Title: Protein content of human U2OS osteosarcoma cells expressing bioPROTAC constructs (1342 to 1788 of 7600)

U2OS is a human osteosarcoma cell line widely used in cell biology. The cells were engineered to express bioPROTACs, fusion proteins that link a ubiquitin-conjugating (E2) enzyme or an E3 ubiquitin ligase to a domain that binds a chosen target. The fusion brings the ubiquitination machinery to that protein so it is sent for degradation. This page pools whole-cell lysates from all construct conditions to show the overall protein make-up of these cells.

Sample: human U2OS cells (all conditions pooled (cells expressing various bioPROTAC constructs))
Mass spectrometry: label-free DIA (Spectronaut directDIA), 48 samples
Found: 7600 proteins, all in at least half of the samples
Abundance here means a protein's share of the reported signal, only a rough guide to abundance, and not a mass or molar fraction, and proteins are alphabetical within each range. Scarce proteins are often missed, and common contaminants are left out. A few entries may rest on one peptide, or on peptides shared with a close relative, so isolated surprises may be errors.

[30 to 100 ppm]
AAMP [Q13685]
ABCD3 [P28288]
ABHD14B [Q96IU4]
ACY1 [Q03154]
AIFM1 [O95831]
AIP [O00170]
AK3 [Q9UIJ7]
AKAP12 [Q02952]
ALDH6A1 [Q02252]
ANK2 [Q01484]
AP1G1 [O43747]
AP3B1 [O00203]
AP3S1 [Q92572]
ARHGAP1 [Q07960]
ARL6IP5 [O75915]
ARPC5L [Q9BPX5]
ARPP19 [P56211]
ASS1 [P00966]
ATAD1 [Q8NBU5]
ATG3 [Q9NT62]
ATP1B1 [P05026]
ATP5PF [P18859]
ATP6V1C1 [P21283]
ATXN10 [Q9UBB4]
BAIAP2 [Q9UQB8]
BAX [Q07812]
BCAM [P50895]
BIN1 [O00499]
BRAT1 [Q6PJG6]
CADM4 [Q8NFZ8]
CAMK2D [Q13557]
CAV1 [Q03135]
CAVIN1 [Q6NZI2]
CCDC124 [Q96CT7]
CD9 [P21926]
CDC20 [Q12834]
CDCA8 [Q53HL2]
CDK2AP1 [O14519]
CDK5RAP3 [Q96JB5]
CDK9 [P50750]
CEBPZ [Q03701]
CEP43 [O95684]
CERS2 [Q96G23]
CHAMP1 [Q96JM3]
CHCHD2 [Q9Y6H1]
CHMP4A [Q9BY43]
CHMP4B [Q9H444]
CHRAC1 [Q9NRG0]
CIAPIN1 [Q6FI81]
CISD1 [Q9NZ45]
CLPX [O76031]
CNN1 [P51911]
CNOT1 [A5YKK6]
CNPY2 [Q9Y2B0]
COA3 [Q9Y2R0]
COL1A1 [P02452]
COPS3 [Q9UNS2]
COPS8 [Q99627]
CPNE1 [Q99829]
CPSF1 [Q10570]
CPSF2 [Q9P2I0]
CPSF3 [Q9UKF6]
CREB1 [P16220]
CRMP1 [Q14194]
CRYZ [Q08257]
CSK [P41240]
CSNK2A1 [P68400]
CT45A10 [P0DMU9]
CTNNB1 [P35222]
CTNNBL1 [Q8WYA6]
CTTNBP2NL [Q9P2B4]
CUL2 [Q13617]
CUL4A [Q13619]
CWC15 [Q9P013]
CYB5A [P00167]
CYC1 [P08574]
CYRIB [Q9NUQ9]
DAGLB [Q8NCG7]
DAP3 [P51398]
DCAF13 [Q9NV06]
DCTPP1 [Q9H773]
DDAH1 [O94760]
DDB2 [Q92466]
DDX20 [Q9UHI6]
DDX23 [Q9BUQ8]
DDX24 [Q9GZR7]
DESI1 [Q6ICB0]
DHFR [P00374]
DIMT1 [Q9UNQ2]
DIS3 [Q9Y2L1]
DNAAF5 [Q86Y56]
DNAJB11 [Q9UBS4]
DNAJC10 [Q8IXB1]
DNASE2 [O00115]
DPAGT1 [Q9H3H5]
DPM3 [Q9P2X0]
ECD [O95905]
EDC4 [Q6P2E9]
EIF1AX [P47813]
EIF2AK2 [P19525]
EIF2B1 [Q14232]
EIF4E [P06730]
ELAC2 [Q9BQ52]
ELL [P55199]
EMC1 [Q8N766]
EMC7 [Q9NPA0]
ENAH [Q8N8S7]
ENC1 [O14682]
ENDOD1 [O94919]
EPS15 [P42566]
ERC1 [Q8IUD2]
ETFA [P13804]
EXOC7 [Q9UPT5]
EXOSC4 [Q9NPD3]
EXOSC9 [Q06265]
FAM98A [Q8NCA5]
FANCI [Q9NVI1]
FASTKD2 [Q9NYY8]
FIP1L1 [Q6UN15]
FLII [Q13045]
GALE [Q14376]
GCLC [P48506]
GCLM [P48507]
GCSH [P23434]
GGH [Q92820]
GIGYF2 [Q6Y7W6]
GINS4 [Q9BRT9]
GLRX [P35754]
GNS [P15586]
GPATCH4 [Q5T3I0]
GPHN [Q9NQX3]
GPT2 [Q8TD30]
GPX1 [P07203]
GSDMD [P57764]
GSR [P00390]
GTF2B [Q00403]
GTF2F1 [P35269]
GTF2F2 [P13984]
H1-2 [P16403]
HADH [Q16836]
HAT1 [O14929]
HCFC1 [P51610]
HDGFL2 [Q7Z4V5]
HEATR1 [Q9H583]
HEBP1 [Q9NRV9]
HEXIM1 [O94992]
HK2 [P52789]
HLA-B [P01889]
HMGB3 [O15347]
HMOX2 [P30519]
HNRNPA0 [Q13151]
HNRNPH2 [P55795]
HNRNPUL2 [Q1KMD3]
HSD17B4 [P51659]
HSDL1 [Q3SXM5]
HSDL2 [Q6YN16]
HSPA14 [Q0VDF9]
HUWE1 [Q7Z6Z7]
IPO9 [Q96P70]
IRF2BPL [Q9H1B7]
IRGQ [Q8WZA9]
ITGA6 [P23229]
ITGAV [P06756]
KDM1A [O60341]
KIF23 [Q02241]
KLC1 [Q07866]
KLC4 [Q9NSK0]
LAMP2 [P13473]
LIMS1 [P48059]
LONP1 [P36776]
LRPAP1 [P30533]
LRRC20 [Q8TCA0]
LRRC47 [Q8N1G4]
LSM14B [Q9BX40]
LUC7L [Q9NQ29]
LUZP1 [Q86V48]
MAFF [Q9ULX9]
MAGEC1 [O60732]
MAP1LC3B2/MAP1LC3B [A6NCE7]
MAPK14 [Q16539]
MAPKAPK3 [Q16644]
MARCKSL1 [P49006]
MAT2A [P31153]
MCRIP1 [C9JLW8]
MDC1 [Q14676]
MIS18A [Q9NYP9]
MMP14 [P50281]
MOB1A [Q9H8S9]
MPHOSPH10 [O00566]
MRPL1 [Q9BYD6]
MRPL11 [Q9Y3B7]
MRPL13 [Q9BYD1]
MRPL19 [P49406]
MRPL24 [Q96A35]
MRPL4 [Q9BYD3]
MRPL43 [Q8N983]
MRPL53 [Q96EL3]
MRPL54 [Q6P161]
MRPS16 [Q9Y3D3]
MRPS27 [Q92552]
MRPS28 [Q9Y2Q9]
MRTO4 [Q9UKD2]
MTCH2 [Q9Y6C9]
MTREX [P42285]
MYL9 [P24844]
NAGA [P17050]
NANS [Q9NR45]
NAP1L1 [P55209]
NAPA [P54920]
NAXE [Q8NCW5]
NCBP2 [P52298]
NCKAP1 [Q9Y2A7]
NCOA5 [Q9HCD5]
NCS1 [P62166]
NDUFA10 [O95299]
NDUFB4 [O95168]
NDUFB8 [O95169]
NDUFB9 [Q9Y6M9]
NDUFC2 [O95298]
NDUFS1 [P28331]
NDUFS4 [O43181]
NDUFV1 [P49821]
NEDD8 [Q15843]
NELFE [P18615]
NEMF [O60524]
NEXN [Q0ZGT2]
NFKB2 [Q00653]
NFU1 [Q9UMS0]
NIPSNAP2 [O75323]
NIT1 [Q86X76]
NMT1 [P30419]
NOL6 [Q9H6R4]
NOMO1 [Q15155]
NOP53 [Q9NZM5]
NPC2 [P61916]
NRDC [O43847]
NSDHL [Q15738]
NUDCD2 [Q8WVJ2]
NUDT21 [O43809]
NUMBL [Q9Y6R0]
NUP107 [P57740]
NUP133 [Q8WUM0]
NUP160 [Q12769]
NUP85 [Q9BW27]
NUP88 [Q99567]
NXF1 [Q9UBU9]
NXT2/NXT1 [Q9NPJ8]
OGA [O60502]
OGDH [Q02218]
OGT [O15294]
OPA1 [O60313]
OSBP [P22059]
OXCT1 [P55809]
P3H1 [Q32P28]
PACSIN3 [Q9UKS6]
PAPSS2 [O95340]
PARVA [Q9NVD7]
PCLAF [Q15004]
PDCD10 [Q9BUL8]
PDCL3 [Q9H2J4]
PDLIM2 [Q96JY6]
PDLIM5 [Q96HC4]
PELO [Q9BRX2]
PEX14 [O75381]
PFDN1 [O60925]
PGM2 [Q96G03]
PHF5A [Q7RTV0]
PHPT1 [Q9NRX4]
PIP4K2C [Q8TBX8]
PKHD1L1 [Q86WI1]
PLAA [Q9Y263]
PLCG1 [P19174]
PMM2 [O15305]
PMPCB [O75439]
PMVK [Q15126]
PNPO [Q9NVS9]
PODXL [O00592]
POLD2 [P49005]
POLE3 [Q9NRF9]
POLR1B [Q9H9Y6]
POLR1C [O15160]
POLR1D [P0DPB6]
POLR1E [Q9GZS1]
POLR2A [P24928]
POLR2B [P30876]
POLR2C [P19387]
POLR2J [P52435]
POLR2M [Q6EEV4]
POR [P16435]
POTEI [P0CG38]
PPCS [Q9HAB8]
PPIE [Q9UNP9]
PPIF [P30405]
PPIL3 [Q9H2H8]
PPM1F [P49593]
PPME1 [Q9Y570]
PPP1CB [P62140]
PPP1R12A [O14974]
PPP1R2 [P41236]
PPP2R2A [P63151]
PPP2R5E [Q16537]
PPP4R1 [Q8TF05]
PPP5C [P53041]
PRKAR2A [P13861]
PRKRA [O75569]
PRPF31 [Q8WWY3]
PRPF38A [Q8NAV1]
PRPF4 [O43172]
PSMA2 [P25787]
PSMB4 [P28070]
PSMB5 [P28074]
PSMD3 [O43242]
PSMD5 [Q16401]
PSMF1 [Q92530]
PTPA [Q15257]
PTPN1 [P18031]
PUM3 [Q15397]
PUS7 [Q96PZ0]
PWP1 [Q13610]
PYGB [P11216]
QRICH1 [Q2TAL8]
RAB18 [Q9NP72]
RAB22A [Q9UL26]
RAB32 [Q13637]
RAB5C [P51148]
RABL3 [Q5HYI8]
RACGAP1 [Q9H0H5]
RAD21 [O60216]
RAMAC [Q9BTL3]
RBM12 [Q9NTZ6]
RBM26 [Q5T8P6]
RBM28 [Q9NW13]
RBM3 [P98179]
RBM42 [Q9BTD8]
RBMS1 [P29558]
RCL1 [Q9Y2P8]
REEP5 [Q00765]
RNPEP [Q9H4A4]
ROCK1 [Q13464]
ROCK2 [O75116]
RPA2 [P15927]
RPA3 [P35244]
RPE [Q96AT9]
RPL32 [P62910]
RPL36A [P83881]
RPL37A [P61513]
RPLP1 [P05386]
RPRD1B [Q9NQG5]
RRP15 [Q9Y3B9]
RRP1B [Q14684]
RSU1 [Q15404]
S100A16 [Q96FQ6]
SAFB [Q15424]
SAR1B [Q9Y6B6]
SDAD1 [Q9NVU7]
SEC11A [P67812]
SEC16A [O15027]
SEC23A [Q15436]
SEC61A1 [P61619]
SERPINB8 [P50452]
SF3A2 [Q15428]
SH3PXD2B [A1X283]
SIN3A [Q96ST3]
SLAIN2 [Q9P270]
SLC1A4 [P43007]
SLC25A24 [Q6NUK1]
SLC7A5 [Q01650]
SLK [Q9H2G2]
SLTM [Q9NWH9]
SMARCC2 [Q8TAQ2]
SMC3 [Q9UQE7]
SMTN [P53814]
SMU1 [Q2TAY7]
SNAP29 [O95721]
SORD [Q00796]
SPC24 [Q8NBT2]
SRP14 [P37108]
SRP54 [P61011]
SRP72 [O76094]
SRPK1 [Q96SB4]
SRPRA [P08240]
SRPRB [Q9Y5M8]
SRSF5 [Q13243]
SSR4 [P51571]
SUCLA2 [Q9P2R7]
SUCLG1 [P53597]
SUMF2 [Q8NBJ7]
SYNJ2BP [P57105]
SYNPO [Q8N3V7]
SYPL1 [Q16563]
TAF15 [Q92804]
TAF7 [Q15545]
TFB2M [Q9H5Q4]
THY1 [P04216]
THYN1 [Q9P016]
TIAL1 [Q01085]
TIMM9 [Q9Y5J7]
TMA16 [Q96EY4]
TMCO1 [Q9UM00]
TMED10 [P49755]
TMED4 [Q7Z7H5]
TMED7 [Q9Y3B3]
TMEM205 [Q6UW68]
TMEM214 [Q6NUQ4]
TMOD3 [Q9NYL9]
TOMM40 [O96008]
TOMM5 [Q8N4H5]
TOR3A [Q9H497]
TPD52 [P55327]
TPP2 [P29144]
TPX2 [Q9ULW0]
TRIP10 [Q15642]
TRIP13 [Q15645]
TRMT10C [Q7L0Y3]
TSFM [P43897]
TSG101 [Q99816]
TSNAX [Q99598]
TTC4 [O95801]
TTYH3 [Q9C0H2]
TWF2 [Q6IBS0]
UBA3 [Q8TBC4]
UBE2E1 [P51965]
UBLCP1 [Q8WVY7]
UCK2 [Q9BZX2]
UFC1 [Q9Y3C8]
UQCRH [P07919]
UQCRQ [O14949]
USP15 [Q9Y4E8]
USP7 [Q93009]
USP9X [Q93008]
UTP14A [Q9BVJ6]
UTP15 [Q8TED0]
UTP3 [Q9NQZ2]
VPS25 [Q9BRG1]
VPS33B [Q9H267]
VPS4A [Q9UN37]
WASH3P/WASH2P [C4AMC7]
WBP11 [Q9Y2W2]
WBP2 [Q969T9]
WDR33 [Q9C0J8]
WDR43 [Q15061]
XPO1 [O14980]
XPOT [O43592]
XRCC1 [P18887]
YIF1B [Q5BJH7]
YIPF5 [Q969M3]
ZFP36L1 [Q07352]